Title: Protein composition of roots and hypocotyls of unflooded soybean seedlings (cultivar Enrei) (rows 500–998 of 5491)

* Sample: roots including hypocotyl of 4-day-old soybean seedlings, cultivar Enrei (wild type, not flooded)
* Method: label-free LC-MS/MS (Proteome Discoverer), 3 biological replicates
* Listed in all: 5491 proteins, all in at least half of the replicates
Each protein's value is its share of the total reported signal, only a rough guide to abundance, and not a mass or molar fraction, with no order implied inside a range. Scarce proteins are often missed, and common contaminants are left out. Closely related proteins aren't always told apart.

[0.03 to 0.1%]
* AAT – Aspartate aminotransferase
* ALDH12A3 – Aldedh domain-containing protein
* ALDH6B1 – Methylmalonate-semialdehyde dehydrogenase (CoA acylating)
* C6SYI8 – Usp domain-containing protein
* C6SZW0 – NAC-A/B domain-containing protein
* C6T0W1 – Ribosomal_L28e domain-containing protein
* C6T7U2 – UTP--glucose-1-phosphate uridylyltransferase
* C6T7Z6 – Ribosomal_L7Ae domain-containing protein
* CHI4A – Chalcone-flavonone isomerase family protein
* CHR2 – Aldo_ket_red domain-containing protein
* GF14C – SGF14c
* GLYMA_01G228700 – Chalcone synthase
* GLYMA_03G055500 – Peptidase_M24 domain-containing protein
* GLYMA_03G211000 – Ribosomal protein L19
* GLYMA_04G092600 – 14_3_3 domain-containing protein
* GLYMA_05G152000 – Adenosylhomocysteinase
* GLYMA_05G213800 – V-type proton ATPase subunit E
* GLYMA_05G219400 – ER-binding immunoglobulin protein BiP4
* GLYMA_06G302600 – Peroxidase
* GLYMA_08G015900 – Puromycin-sensitive aminopeptidase
* GLYMA_10G184900 – Ureidoglycolate hydrolase
* GLYMA_11G122700 – Uncharacterized protein
* GLYMA_11G150300 – Dirigent protein
* GLYMA_13G109700 – Oxidored_FMN domain-containing protein
* GLYMA_13G261400 – Lactamase_B domain-containing protein
* GLYMA_16G044900 – Glyceraldehyde-3-phosphate dehydrogenase
* GLYMA_16G165500 – Chlorophyll a-b binding protein, chloroplastic
* GLYMA_17G127100 – PCI domain-containing protein
* HSP70 – Heat shock 70 kDa protein
* IFR4 – Isoflavone reductase
* LOC100305381 – Serine hydroxymethyltransferase
* LOC100305583 – 60S ribosomal protein L31
* LOC100305601 – NAD(P)H dehydrogenase (quinone)
* LOC100305645 – Putative ribosomal protein S15
* LOC100306406 – Translocon-associated protein subunit beta
* LOC100306467 – VOC domain-containing protein
* LOC100499664 – Proteasome subunit beta
* LOC100499771 – Glutaredoxin-dependent peroxiredoxin
* LOC100499846 – Uncharacterized protein
* LOC100499867 – Cytochrome b-c1 complex subunit 7
* LOC100499973 – Bet_v_1 domain-containing protein
* LOC100500331 – Uncharacterized protein
* LOC100500685 – NAD(P)H dehydrogenase (quinone)
* LOC100527036 – 40S ribosomal protein S17
* LOC100527190 – Ribosomal protein L13a
* LOC100527731 – Bet_v_1 domain-containing protein
* LOC100775864 – H(+)-exporting diphosphatase
* LOC100776184 – EGF_CA domain-containing protein
* LOC100777319 – 3-hydroxyacyl-CoA dehydrogenase
* LOC100777334 – NTF2 domain-containing protein
* LOC100777586 – Methyltransferase PMT26
* LOC100778174 – 26S proteasome regulatory subunit RPN11
* LOC100779259 – Vesicle-fusing ATPase
* LOC100779843 – Serine hydroxymethyltransferase
* LOC100779947 – 5-methyltetrahydropteroyltriglutamate--homocysteine S-methyltransferase
* LOC100779987 – Ketose-bisphosphate aldolase class-II family protein
* LOC100780082 – PfkB domain-containing protein
* LOC100780483 – argininosuccinate lyase
* LOC100780529 – Transmembrane 9 superfamily member
* LOC100782540 – SEC7 domain-containing protein
* LOC100783077 – Uncharacterized protein
* LOC100783463 – NAD(P)-bd_dom domain-containing protein
* LOC100784608 – Coatomer subunit gamma
* LOC100785637 – NADPH-protochlorophyllide oxidoreductase
* LOC100786618 – Late embryogenesis abundant protein ECP63-like domain-containing protein
* LOC100786832 – diaminopimelate decarboxylase
* LOC100787866 – FAS1 domain-containing protein
* LOC100788687 – Protein disulfide-isomerase
* LOC100789799 – arginase
* LOC100789838 – W2 domain-containing protein
* LOC100790095 – ER membrane protein complex subunit 1
* LOC100790506 – PABS domain-containing protein
* LOC100790574 – Glutamate-1-semialdehyde 2,1-aminomutase
* LOC100790605 – Asparagine--tRNA ligase
* LOC100791285 – Glucose-6-phosphate isomerase
* LOC100793808 – Subtilisin-like protease
* LOC100794078 – Probable 6-phosphogluconolactonase
* LOC100795309 – Ras-related protein Rab7
* LOC100796232 – RNA helicase
* LOC100797489 – Methylenetetrahydrofolate reductase
* LOC100798414 – WD_REPEATS_REGION domain-containing protein
* LOC100802347 – Uncharacterized protein
* LOC100802600 – Coatomer subunit alpha
* LOC100802658 – Peptidase C14 caspase domain-containing protein
* LOC100802675 – PPDK_N domain-containing protein
* LOC100802854 – Proteasome subunit alpha type
* LOC100803116 – DJ-1/PfpI domain-containing protein
* LOC100803139 – ATP-dependent 6-phosphofructokinase
* LOC100803418 – Spermidine hydroxycinnamoyl transferase
* LOC100803713 – PfkB domain-containing protein
* LOC100804455 – PCI domain-containing protein
* LOC100805203 – Eukaryotic translation initiation factor 3 subunit C
* LOC100805278 – Uncharacterized protein
* LOC100805784 – Glycosyltransferase
* LOC100806017 – Importin N-terminal domain-containing protein
* LOC100806710 – HATPase_c domain-containing protein
* LOC100806837 – Coatomer subunit delta
* LOC100810759 – Uncharacterized protein
* LOC100811246 – Lysine ketoglutarate reductase
* LOC100811997 – Calreticulin
* LOC100812734 – Thioredoxin domain-containing protein
* LOC100813308 – NmrA domain-containing protein
* LOC100813658 – Ig-like domain-containing protein
* LOC100814676 – M20_dimer domain-containing protein
* LOC100816200 – TIP120 domain-containing protein
* LOC100817016 – PCI domain-containing protein
* LOC100817682 – Pyr_redox_2 domain-containing protein
* LOC100819051 – Proteasome subunit alpha type
* LOC100819067 – 40S ribosomal protein S17
* LOC100819222 – NADH-cytochrome b5 reductase
* LOC100819821 – alanine--glyoxylate transaminase
* LOC732637 – Lea protein
* nad7 – NADH dehydrogenase subunit 7
* PAL2 – Phenylalanine ammonia-lyase
* PGMPM10 – 51 kDa seed maturation protein
* Q948P5 – Ferritin-4, chloroplastic
* SEOa – Sieve element occlusion a
* SHMT – Serine hydroxymethyltransferase

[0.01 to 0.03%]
* 100801599 – (1->3)-beta-glucan endohydrolase
* accA-3 – Acetyl-CoA carboxytransferase
* ALDH2C5 – Aldedh domain-containing protein
* ALDH5F2 – Succinate-semialdehyde dehydrogenase
* atp9 – ATP synthase subunit 9, mitochondrial
* C4H – Cinnamate-4-hydroxylase
* C6SVG3 – SKP1-like protein
* C6SXE9 – Stress-response A/B barrel domain-containing protein
* C6SXQ8 – 60S ribosomal protein L34
* C6SXT4 – 40S ribosomal protein S23
* C6T017 – Large ribosomal subunit protein uL6 alpha-beta domain-containing protein
* C6T0A8 – DUF3700 domain-containing protein
* C6T2X0 – NAD(P)H dehydrogenase (quinone)
* C6T3K4 – CBS domain-containing protein
* C6T5D0 – Superoxide dismutase
* C6T8A2 – Beta-glucosidase
* C6TAX0 – Protein disulfide-isomerase
* C6TAZ2 – Uncharacterized protein
* C6TBG9 – Adenosine kinase
* C6TBS6 – Proteasome subunit beta
* C6TBU4 – Uncharacterized protein
* C6TBY4 – 60S ribosomal protein L22-2
* C6TC21 – Maintenance of Photosystem II under High light 2 C-terminal domain-containing protein
* C6TDL5 – Ribosomal_L2_C domain-containing protein
* C6TEU3 – 40S ribosomal protein S6
* C6TG44 – S1 motif domain-containing protein
* C6TJ08 – Abhydrolase_3 domain-containing protein
* C6TJF6 – Annexin
* C6TJP5 – Caffeoyl-CoA O-methyltransferase
* COPE1 – Coatomer subunit epsilon
* COX2 – Cytochrome c oxidase subunit 2, mitochondrial
* CYP24 – Peptidyl-prolyl cis-trans isomerase
* CYP83E8 – Cytochrome P450 monooxygenase CYP83E8
* D2DKF0 – Dihydroxyacid dehydratase
* EF1Bgamma3 – EF1Bgamma class glutathione S-transferase
* GLYI-4 – Lactoylglutathione lyase
* GLYMA_01G026700 – Aminotran_1_2 domain-containing protein
* GLYMA_01G239600 – Abhydrolase_3 domain-containing protein
* GLYMA_02G120900 – UDP-arabinopyranose mutase
* GLYMA_02G145300 – Methylcrotonoyl-CoA carboxylase subunit alpha, mitochondrial
* GLYMA_02G156800 – Lectin_legB domain-containing protein
* GLYMA_02G302500 – HATPase_c domain-containing protein
* GLYMA_03G176400 – ATP phosphoribosyltransferase
* GLYMA_03G185900 – Tonoplast intrinsic protein
* GLYMA_03G260900 – Uncharacterized protein
* GLYMA_04G032600 – Glucose-6-phosphate isomerase
* GLYMA_05G231900 – Aldedh domain-containing protein
* GLYMA_06G007900 – Complex I-B22
* GLYMA_06G015900 – Glyceraldehyde-3-phosphate dehydrogenase
* GLYMA_06G020700 – Methyltransferase
* GLYMA_06G024100 – Tubulin beta chain
* GLYMA_06G080100 – Uncharacterized protein
* GLYMA_06G231500 – Malate dehydrogenase
* GLYMA_07G006700 – Lipoxygenase
* GLYMA_07G019900 – glyoxylate reductase (NADP(+))
* GLYMA_07G038800 – Germin-like protein
* GLYMA_07G112000 – 16 kDa subunit of oxygen evolving system of photosystem II
* GLYMA_07G162900 – Allene oxide synthase, chloroplastic-like
* GLYMA_07G180100 – acetyl-CoA C-acyltransferase
* GLYMA_07G241600 – dihydrolipoyl dehydrogenase
* GLYMA_07G258600 – TPT domain-containing protein
* GLYMA_08G051200 – Tr-type G domain-containing protein
* GLYMA_10G155300 – Uncharacterized protein
* GLYMA_11G027000 – 3-hydroxy-3-methylglutaryl coenzyme A synthase
* GLYMA_11G078100 – VWFA domain-containing protein
* GLYMA_11G093200 – Assimilatory sulfite reductase (ferredoxin)
* GLYMA_11G099300 – 50S ribosomal protein L12, chloroplastic
* GLYMA_11G105900 – CSD_1 domain-containing protein
* GLYMA_11G107200 – L-ascorbate peroxidase
* GLYMA_11G154200 – OMPdecase
* GLYMA_11G171400 – Asparagine synthetase [glutamine-hydrolyzing]
* GLYMA_11G252800 – DUF1264 domain-containing protein
* GLYMA_12G037400 – Fructose-bisphosphate aldolase
* GLYMA_12G146100 – Usp domain-containing protein
* GLYMA_13G180400 – Thioredoxin domain-containing protein
* GLYMA_13G237700 – Maturation protein pPM32
* GLYMA_13G318600 – Stress-response A/B barrel domain-containing protein
* GLYMA_13G323600 – Plasma membrane-associated AAA-ATPase
* GLYMA_13G367000 – Uncharacterized protein
* GLYMA_14G005500 – Uncharacterized protein
* GLYMA_14G018300 – Microtubule-associated protein MAP65-1a
* GLYMA_15G042100 – Cupin type-1 domain-containing protein
* GLYMA_15G050200 – Actin
* GLYMA_15G105600 – Glutaredoxin-dependent peroxiredoxin
* GLYMA_15G108400 – Lactoylglutathione lyase
* GLYMA_15G147700 – 40S ribosomal protein S21
* GLYMA_15G167400 – Ribosomal protein L30 ferredoxin-like fold domain-containing protein
* GLYMA_15G263100 – Inosine-5'-monophosphate dehydrogenase
* GLYMA_15G267100 – 40S ribosomal protein SA
* GLYMA_16G013900 – Aminotran_1_2 domain-containing protein
* GLYMA_16G074600 – 60S ribosomal protein L13
* GLYMA_16G142600 – V-type proton ATPase subunit H
* GLYMA_17G126700 – MI domain-containing protein
* GLYMA_17G256100 – 3-isopropylmalate dehydratase
* GLYMA_18G036300 – Formylglycinamide ribonucleotide amidotransferase
* GLYMA_18G282800 – Importin N-terminal domain-containing protein
* GLYMA_18G299700 – Isocitrate lyase
* GLYMA_19G049200 – 40S ribosomal protein S7
* GLYMA_19G078900 – GTP_EFTU_D3 domain-containing protein
* GLYMA_19G109000 – Ricin B lectin domain-containing protein
* GLYMA_19G130800 – Glutamine amidotransferase type-2 domain-containing protein
* GLYMA_20G019600 – Glycine cleavage system H protein
* GLYMA_20G072400 – Uricase
* GLYMA_20G114000 – Protein phosphatase 2A structural subunit
* GLYMA_20G168100 – 60S ribosomal protein L3
* GLYMA_20G211200 – Pyruvate kinase
* GLYMA_20G228100 – 40S ribosomal protein S24
* GLYMA_20G241600 – Chalcone-flavonone isomerase family protein
* GmCSyGT1 – UDP glucuronic acid:soyasapogenol glucuronosyltransferase
* GmPEPC7 – Phosphoenolpyruvate carboxylase
* GmSGT2 – Soyasapogenol B glucuronide galactosyltransferase
* GSTU28 – Tau class glutathione S-transferase
* GSTU37 – Tau class glutathione S-transferase
* GSTU41 – Glutathione S-transferase
* GSTU60 – Tau class glutathione S-transferase
* IFR1 – Isoflavone reductase
* LOC100127429 – Sucrose-phosphate synthase
* LOC100170736 – (S)-2-hydroxy-acid oxidase
* LOC100301904 – Long-chain-fatty-acid--CoA ligase
* LOC100305517 – Glutaredoxin domain-containing protein
* LOC100305550 – Ribosomal protein
* LOC100305705 – Histone H2A
* LOC100305847 – Uncharacterized protein
* LOC100305958 – Ribosomal protein L35A
* LOC100306111 – NADH-u_ox-rdase domain-containing protein
* LOC100306258 – Inorganic diphosphatase
* LOC100306295 – Glutathione peroxidase
* LOC100306384 – Protein groES
* LOC100306505 – Usp domain-containing protein
* LOC100306603 – UMP-CMP kinase
* LOC100306646 – 40S ribosomal protein S18
* LOC100499708 – Plastocyanin
* LOC100499810 – 40S ribosomal protein S25
* LOC100499845 – Citrulline--aspartate ligase
* LOC100499850 – 60S ribosomal protein L37a
* LOC100499869 – Phytocyanin domain-containing protein
* LOC100499879 – Thioredoxin domain-containing protein
* LOC100499948 – L51_S25_CI-B8 domain-containing protein
* LOC100499978 – Ribosomal protein L13a
* LOC100500032 – ATP synthase subunit d, mitochondrial
* LOC100500108 – 60S ribosomal protein L18a
* LOC100500200 – Enoyl reductase (ER) domain-containing protein
* LOC100500353 – Imidazole glycerol phosphate synthase hisHF
* LOC100500489 – NADH dehydrogenase [ubiquinone] 1 alpha subcomplex subunit 12
* LOC100526984 – Uncharacterized protein
* LOC100527385 – 60S acidic ribosomal protein P3
* LOC100527532 – Fructose-bisphosphate aldolase
* LOC100527559 – Uncharacterized protein
* LOC100527647 – 40S ribosomal protein S19
* LOC100776079 – Bac_surface_Ag domain-containing protein
* LOC100776219 – Aminotran_1_2 domain-containing protein
* LOC100776327 – Aspartic proteinase
* LOC100776683 – Uncharacterized protein
* LOC100776807 – Eukaryotic translation initiation factor 3 subunit G
* LOC100777219 – PDZ domain-containing protein
* LOC100777248 – Prohibitin
* LOC100777295 – ABC transporter domain-containing protein
* LOC100777558 – PKS_ER domain-containing protein
* LOC100777692 – GDP-mannose 4,6-dehydratase
* LOC100777797 – Transmembrane protein 214-A
* LOC100777981 – Succinate dehydrogenase subunit 6, mitochondrial
* LOC100778257 – 2-hydroxyacyl-CoA lyase
* LOC100778473 – Glutathione synthetase
* LOC100778677 – Uncharacterized protein
* LOC100778831 – Iso_dh domain-containing protein
* LOC100779464 – UBA domain-containing protein
* LOC100779713 – Nicalin
* LOC100780020 – Importin subunit alpha
* LOC100780100 – caffeate O-methyltransferase
* LOC100780166 – Phosphoglucomutase (alpha-D-glucose-1,6-bisphosphate-dependent)
* LOC100780285 – DUF538 domain-containing protein
* LOC100780391 – Adenosine kinase
* LOC100780773 – V-type proton ATPase subunit
* LOC100780824 – Adenylyl cyclase-associated protein
* LOC100780976 – Transmembrane 9 superfamily member
* LOC100781129 – Alkaline/neutral invertase
* LOC100781137 – Aldo_ket_red domain-containing protein
* LOC100781246 – Pectin acetylesterase
* LOC100781465 – Isocitrate dehydrogenase
* LOC100782279 – Serine/threonine-protein phosphatase
* LOC100782717 – K Homology domain-containing protein
* LOC100782857 – Pyrophosphate--fructose 6-phosphate 1-phosphotransferase subunit beta
* LOC100783175 – Phosphotransferase
* LOC100783652 – Methenyltetrahydrofolate cyclohydrolase
* LOC100784046 – Isovaleryl-CoA dehydrogenase, mitochondrial
* LOC100784099 – Protein-synthesizing GTPase
* LOC100784236 – Tubulin beta chain
* LOC100784471 – Transmembrane 9 superfamily member
* LOC100784845 – 1-deoxy-D-xylulose-5-phosphate reductoisomerase
* LOC100785130 – Importin N-terminal domain-containing protein
* LOC100785260 – Coatomer subunit delta
* LOC100785606 – Enoyl-[acyl-carrier-protein] reductase [NADH], chloroplastic
* LOC100785835 – PCI domain-containing protein
* LOC100785976 – Uncharacterized protein
* LOC100786086 – Thioredoxin reductase
* LOC100786457 – Proteasome subunit alpha type
* LOC100786578 – NmrA domain-containing protein
* LOC100786744 – Fn3_like domain-containing protein
* LOC100786898 – Heat shock 70 kDa protein 17
* LOC100787024 – Uncharacterized protein
* LOC100787208 – HP domain-containing protein
* LOC100787483 – Glycosyltransferase
* LOC100787970 – Glucose-6-phosphate 1-epimerase
* LOC100787986 – Peptidase_M24 domain-containing protein
* LOC100788248 – Chaperonin CPN60-2, mitochondrial
* LOC100788253 – Tubulin beta chain
* LOC100788619 – PKS_ER domain-containing protein
* LOC100788693 – Transmembrane 9 superfamily member
* LOC100788844 – Beta-fructofuranosidase
* LOC100788955 – 2-isopropylmalate synthase
* LOC100788996 – KOW domain-containing protein
* LOC100789053 – Pyruvate decarboxylase
* LOC100789135 – Importin subunit alpha
* LOC100789786 – Chlorophyll a-b binding protein, chloroplastic
* LOC100789920 – Glucose-1-phosphate adenylyltransferase
* LOC100790098 – S4 RNA-binding domain-containing protein
* LOC100790187 – Glucose-1-phosphate adenylyltransferase
* LOC100790425 – 26S proteasome non-ATPase regulatory subunit 1 homolog
* LOC100790707 – Uncharacterized protein
* LOC100790762 – PKS_ER domain-containing protein
* LOC100791083 – Protein transport protein Sec24-like
* LOC100791645 – glucomannan 4-beta-mannosyltransferase
* LOC100791779 – Cytochrome b5 heme-binding domain-containing protein
* LOC100792258 – Uridine kinase
* LOC100792324 – 60S ribosomal protein L7a
* LOC100792416 – EF-hand domain-containing protein
* LOC100793227 – Prohibitin
* LOC100793356 – GDP-L-fucose synthase
* LOC100793715 – (1->3)-beta-glucan endohydrolase
* LOC100793930 – AP-2 complex subunit alpha
* LOC100794002 – C2 domain-containing protein
* LOC100794411 – Peptidylprolyl isomerase
* LOC100794623 – CRAL-TRIO domain-containing protein
* LOC100794849 – Phospholipase D
* LOC100794855 – NAD(P)-bd_dom domain-containing protein
* LOC100795004 – ABC-type xenobiotic transporter
* LOC100795045 – KH type-2 domain-containing protein
* LOC100795145 – Stress-response A/B barrel domain-containing protein
* LOC100795147 – Plug_translocon domain-containing protein
* LOC100795339 – WPP domain-containing protein
* LOC100796791 – Heat shock 70 kDa protein, mitochondrial
* LOC100796815 – Carboxypeptidase
* LOC100796947 – Folate gamma-glutamyl hydrolase
* LOC100797019 – Phospho-2-dehydro-3-deoxyheptonate aldolase
* LOC100797102 – PLAT domain-containing protein
* LOC100797423 – ABC transporter E family member 2
* LOC100797622 – ANK_REP_REGION domain-containing protein
* LOC100797652 – Tubulin beta chain
* LOC100797867 – Amidohydro-rel domain-containing protein
* LOC100797877 – Carbamoyl-phosphate synthase (glutamine-hydrolyzing)
* LOC100797897 – UDP-glucose:glycoprotein glucosyltransferase
* LOC100797925 – Pyrophosphate--fructose 6-phosphate 1-phosphotransferase subunit beta
* LOC100798067 – Phosphatidylethanolamine-binding protein
* LOC100798111 – Valyl-tRNA synthetase
* LOC100798112 – Non-specific lipid-transfer protein
* LOC100798197 – Ribosomal_L18e/L15P domain-containing protein
* LOC100798459 – Triosephosphate isomerase, chloroplastic
* LOC100798544 – Inorganic diphosphatase
* LOC100798881 – UDP-N-acetylglucosamine pyrophosphorylase
* LOC100798971 – Monocopper oxidase-like protein SKU5
* LOC100799021 – Ras-related protein Rab11C
* LOC100799124 – RRM domain-containing protein
* LOC100799344 – Malic enzyme
* LOC100799433 – E1 ubiquitin-activating enzyme
* LOC100799613 – Eukaryotic translation initiation factor 3 subunit D
* LOC100799703 – Aldo_ket_red domain-containing protein
* LOC100799841 – Methyltransferase
* LOC100800098 – Cupin_2 domain-containing protein
* LOC100800463 – Ribosomal protein L35A
* LOC100800706 – Metal-dependent protein hydrolase
* LOC100800990 – Diphosphomevalonate decarboxylase
* LOC100801562 – RRM domain-containing protein
* LOC100801609 – Ornithine aminotransferase
* LOC100802120 – Ubiquitin carboxyl-terminal hydrolase
* LOC100802238 – L-ascorbate peroxidase
* LOC100802667 – 60S ribosomal protein L32-1
* LOC100802859 – Plasma membrane ATPase
* LOC100802974 – ADP/ATP translocase
* LOC100803230 – Galactokinase
* LOC100803268 – Xaa-Pro aminopeptidase
* LOC100803600 – Peptidase_S9 domain-containing protein
* LOC100803740 – 6-phosphogluconate dehydrogenase, decarboxylating
* LOC100803925 – Phosphopyruvate hydratase
* LOC100804026 – MPN domain-containing protein
* LOC100804290 – Alpha-galactosidase
* LOC100804691 – Eukaryotic translation initiation factor 3 subunit L
* LOC100804739 – Leucine rich repeat protein
* LOC100804856 – Insulin-degrading enzyme-like 1, peroxisomal
* LOC100804938 – Acetyltransferase component of pyruvate dehydrogenase complex
* LOC100805016 – Uncharacterized protein
* LOC100805113 – NAD(P)H dehydrogenase (quinone)
* LOC100805158 – Transmembrane 9 superfamily member
* LOC100805178 – FAS1 domain-containing protein
* LOC100805249 – Phenylalanyl-tRNA synthetase beta subunit
* LOC100805555 – Mitochondrial Rho GTPase
* LOC100805577 – UBC core domain-containing protein
* LOC100805602 – Ubiquitin carboxyl-terminal hydrolase
* LOC100805631 – UBC core domain-containing protein
* LOC100805960 – Elongation factor Tu
* LOC100806067 – Cell division cycle protein 48 homolog
* LOC100806292 – RRM domain-containing protein
* LOC100806815 – Dolichyl-diphosphooligosaccharide--protein glycosyltransferase subunit 2
* LOC100806939 – Tyrosyl-tRNA synthetase
* LOC100807407 – Phosphoenolpyruvate carboxylase
* LOC100807732 – Photosystem I reaction center subunit III
* LOC100807798 – Aldo_ket_red domain-containing protein
* LOC100808025 – Fe2OG dioxygenase domain-containing protein
* LOC100808081 – Uncharacterized protein
* LOC100808499 – HP domain-containing protein
* LOC100808526 – alpha-D-xyloside xylohydrolase
* LOC100808771 – D-3-phosphoglycerate dehydrogenase
* LOC100809066 – Ubiquitin receptor RAD23
* LOC100809071 – PKS_ER domain-containing protein
* LOC100809292 – Isoleucyl-tRNA synthetase
* LOC100809491 – ABC transporter domain-containing protein
* LOC100809534 – Ribonuclease
* LOC100809535 – AA_TRNA_LIGASE_II domain-containing protein
* LOC100809809 – 3-oxoacyl-[acyl-carrier-protein] reductase
* LOC100809915 – NADH:ubiquinone reductase (non-electrogenic)
* LOC100810763 – Methyltransferase
* LOC100810907 – UDP-glucose 6-dehydrogenase
* LOC100811081 – Malic enzyme
* LOC100811263 – Eukaryotic translation initiation factor 3 subunit M
* LOC100811552 – mitochondrial processing peptidase
* LOC100811628 – Dirigent protein
* LOC100811673 – Transaldolase
* LOC100811797 – Eukaryotic translation initiation factor 3 subunit F
* LOC100812151 – Cation_ATPase_N domain-containing protein
* LOC100812251 – PMEI domain-containing protein
* LOC100812332 – Cysteinyl-tRNA synthetase
* LOC100812544 – AB hydrolase-1 domain-containing protein
* LOC100812652 – Threonyl-tRNA synthetase
* LOC100812707 – Uncharacterized protein
* LOC100812875 – Glutaminyl-tRNA synthetase
* LOC100813087 – Dihydrolipoamide acetyltransferase component of pyruvate dehydrogenase complex
* LOC100813263 – Uncharacterized protein
* LOC100813467 – PRISE-like Rossmann-fold domain-containing protein
* LOC100813859 – Nodulin-related protein 1
* LOC100814078 – Malate dehydrogenase
* LOC100814518 – Chorismate synthase
* LOC100814757 – Aspartate-semialdehyde dehydrogenase
* LOC100815230 – 3-hydroxyisobutyryl-CoA hydrolase
* LOC100815377 – Succinate dehydrogenase [ubiquinone] iron-sulfur subunit, mitochondrial
* LOC100815384 – Carbohydrate-binding-like fold protein
* LOC100815484 – Succinate--CoA ligase
* LOC100816053 – Glycosyltransferase
* LOC100816306 – SOR_SNZ domain-containing protein
* LOC100816874 – 40S ribosomal protein S16
* LOC100816963 – 1,4-alpha-glucan branching enzyme
* LOC100817195 – CN hydrolase domain-containing protein
* LOC100817203 – Dolichyl-diphosphooligosaccharide--protein glycosyltransferase subunit 1
* LOC100818098 – Beta-galactosidase
* LOC100818990 – DHO_dh domain-containing protein
* LOC100819486 – Eukaryotic translation initiation factor 3 subunit I
* LOC100819556 – ADP/ATP translocase
* LOC100819730 – Sucrose synthase
* LOC100819819 – AAA domain-containing protein
* LOC100819824 – Triosephosphate isomerase, chloroplastic
* LOC100819875 – Proton pump-interactor 1
* LOC102663960 – galactinol--sucrose galactosyltransferase
* LOC102669038 – Methyltransferase
* LOC547864 – Phosphoinositide phospholipase C
* LOC547993 – Aspartic proteinase
* LOC548028 – Beta-ketoacyl-[acyl-carrier-protein] synthase I
* LOC548054 – Terpene cyclase/mutase family member
* LOX9 – Lipoxygenase
* MIPS2 – Inositol-3-phosphate synthase
* nad9 – NADH dehydrogenase subunit 9
* PIP1-10 – Uncharacterized protein
* PIP2-6 – Aquaporin PIP2-6
* PM30 – Seed maturation protein PM30
* psbB – Photosystem II CP47 reaction center protein
* psbD – Photosystem II D2 protein
* PURA – Adenylosuccinate synthetase, chloroplastic
* Q43445 – Methyltransferase
* RPS11 – Ribosomal_S17_N domain-containing protein
* SGF14f – SGF14f
* Slti114 – Matrix metalloproteinase
* SNAP18 – Alpha-SNAP protein
* WBb225L1.8 – V-type proton ATPase subunit a
* WBb98N11.9 – WBb98N11.9 protein